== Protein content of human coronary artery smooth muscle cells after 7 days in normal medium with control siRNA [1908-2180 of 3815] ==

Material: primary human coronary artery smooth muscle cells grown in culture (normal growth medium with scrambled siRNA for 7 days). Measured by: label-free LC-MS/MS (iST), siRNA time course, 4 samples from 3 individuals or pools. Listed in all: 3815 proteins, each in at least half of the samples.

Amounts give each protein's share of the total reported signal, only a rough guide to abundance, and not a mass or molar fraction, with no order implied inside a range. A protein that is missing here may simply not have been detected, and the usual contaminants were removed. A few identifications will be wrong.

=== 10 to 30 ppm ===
- H.sapiens ras-related Hrab3B protein (A0A0A1HAV6)
- Testis secretory sperm-binding protein Li 236P (A0A140VKA9)
- Proteasome subunit beta (A0A1U9X8E2)
- Receptor protein-tyrosine kinase (A8K2T7)
- cDNA FLJ78246, highly similar to Homo sapiens splicing factor 3a, subunit 3, 60kDa (SF3A3), mRNA (A8K566)
- cDNA FLJ77574, highly similar to Homo sapiens iduronidase, alpha-L- (IDUA), mRNA (A8K701)
- cDNA FLJ77670, highly similar to Homo sapiens ribosomal protein S15a (RPS15A), mRNA (A8K7H3)
- cDNA FLJ77391, highly similar to Homo sapiens EH-domain containing 4 (EHD4), mRNA (A8K9B9)
- cDNA FLJ78260, highly similar to Homo sapiens RNA binding motif protein 4, mRNA (A8K9U0)
- Rho GTPase activating protein (A9UK01)
- AAK1
- AASDHPPT
- ABCA8
- ABCF2
- ABCF3
- ABI1
- ABRACL
- ACIN1
- ACOT13
- ACOX1
- ADGRE5
- ADPRS
- AGA
- AGK
- ALAD
- ALDH16A1
- ANKFY1
- ANO10
- ARFIP2
- ARHGEF7
- ASAP1
- ATP1B1
- ATP6V1G1
- Cytochrome b-c1 complex subunit 7 (B2R4A2)
- cDNA, FLJ92775, highly similar to Homo sapiens melanoma cell adhesion molecule (MCAM), mRNA (B2R642)
- Dihydrolipoamide acetyltransferase component of pyruvate dehydrogenase complex (B2R673)
- Protein XRP2 (B2R6F5)
- cDNA, FLJ93528, highly similar to Homo sapiens solute carrier family 1 (glutamate/neutral amino acid transporter), member 4 (SLC1A4), mRNA (B2R7N6)
- cDNA, FLJ93570, highly similar to Homo sapiens phosphoribosyl pyrophosphate synthetase-associated protein 2 (PRPSAP2), mRNA (B2R7R5)
- cDNA, FLJ93681, highly similar to Homo sapiens small nuclear ribonucleoprotein polypeptide A (SNRPA), mRNA (B2R802)
- Acyl-coenzyme A oxidase (B2R856)
- Monocyte differentiation antigen CD14 (B2R888)
- 5'-3' exoribonuclease (B3KMC9)
- Coronin (B3KN06)
- cDNA FLJ31382 fis, clone NHNPC2000187, highly similar to Docking protein 1 (Downstream of tyrosine kinase 1) (B3KP83)
- Kinesin-like protein (B4DHG8)
- cDNA FLJ60660, highly similar to Hematological and neurological expressed1-like protein (B4DL85)
- cDNA FLJ51387, highly similar to Asparagine synthetase (glutamine-hydrolyzing) (B4DY32)
- cDNA FLJ61538, highly similar to Switch-associated protein 70 (B4E245)
- BAG6
- BCL2L1
- BCLAF1
- BET1
- BOLA2
- BPGM
- BUB3
- C11orf54
- C11orf68
- CBX5
- CCDC93
- CDH6
- CERCAM
- CFAP47
- CHMP3
- CHMP5
- CHORDC1
- CLIP2
- CLPTM1
- CLPTM1L
- COASY
- COBLL1
- CSNK2A2
- CSNK2B
- CUL5
- CYB5A
- CYP51A1
- DERA
- DFFA
- DKC1
- DKFZp686C1054
- DKFZp686E01144
- DKFZp686M0430
- DKFZp686M24262
- DNAJC8
- DNPH1
- DOCK7
- ECHDC1
- EHBP1
- EIF2B1
- ENSA
- FAH
- FAM162A
- FAM98B
- FHL3
- FKBP14
- FMNL3
- GABARAPL2
- GALNT5
- GCC2
- GM2A
- GNAI3
- GNB4
- GPX7
- GRSF1
- GUK1
- DnaJ homolog subfamily C member 14 (H0YHG0)
- H6PD
- HACD3
- HAGH
- HEL-S-90n
- HEL117
- HSPC152
- IGBP1
- IGF2BP1
- IKBKG
- ISG15
- ISOC1
- ITPRIP
- JPT1
- KIAA1033
- KIF1C
- KLC2
- L3HYPDH
- LACC1
- LANCL1
- LARP1
- LBH
- LCMT1
- LPXN
- LRRC40
- LRRFIP2
- LSM4
- LUC7L3
- LZIC
- MAP4K4
- MAPK14
- MARCKSL1
- MBNL1
- MGST1
- MGST3
- MIEN1
- MTX1
- MTX2
- MXRA8
- MYBBP1A
- MYG1
- MYO1B
- NAA10
- NAGA
- NDUFA10
- NDUFA2
- NDUFA4L2
- NDUFB10
- NDUFB6
- NDUFS4
- NELFB
- NHLRC2
- NOTCH2
- NUP37
- OTUD6B
- PALMD
- PC
- PCBD1
- PFAS
- PFDN4
- PFKM
- PHKA1
- PI4K2A
- PIP4K2A
- PIP4K2C
- PMVK
- POLR2C
- PPIL1
- PPP1R14A
- PPP1R2
- PPP1R9B
- PPP2R5D
- PPP4R1
- PRKAB2
- PROCR
- PRPF19
- PRPF31
- PSIP1
- PSMB10
- PTGFRN
- PTP4A2
- PTRHD1
- PURB
- PYCR2
- RING-type E3 ubiquitin transferase (Q59EB2)
- Ubiquitin-specific protease 7 isoform (Q6U8A4)
- Dolichyl-phosphate beta-glucosyltransferase (Q9HC03)
- Cd002 protein (Q9HC06)
- RABGGTB
- RAPH1
- RBM39
- RCC1
- RDH11
- RPE
- RSL1D1
- RUFY1
- RWDD1
- SACM1L
- SAMHD1
- SAMM50
- SAP18
- SCCPDH
- SCRIB
- SDC2
- SEL1L
- SEPT10
- SERF2
- SETD7
- SGTB
- SH3D19
- SH3PXD2A
- SH3PXD2B
- SLC2A3
- SMARCA5
- SNAP29
- SNRPA1
- SNRPC
- SNRPG
- SNU13
- SRSF10
- SSRP1
- STAM2
- STX4
- STXBP2
- SUCLA2
- SVIL
- TBC1D17
- TBCD
- TBCE
- TCEAL3
- TCOF1
- TFRC
- TIAL1
- TIMM50
- TJP2
- TLN2
- TM9SF4
- TMCO1
- TMED1
- TMED4
- TMEM230
- TMTC3
- TNFAIP2
- TNS3
- TOLLIP
- TOMM22
- TOMM34
- TOMM40
- TOR1AIP2
- TPD52L1
- TRAP1
- TRIO
- TRNT1
- TTN
- TUBG1
- UBE3C
- UBLCP1
- UGGT2
- UROD
- VAMP7
- VATD
- VPS25
- VPS45
- WASF2
- WASH2P
- WFS1
- ZNF598
- ZNF622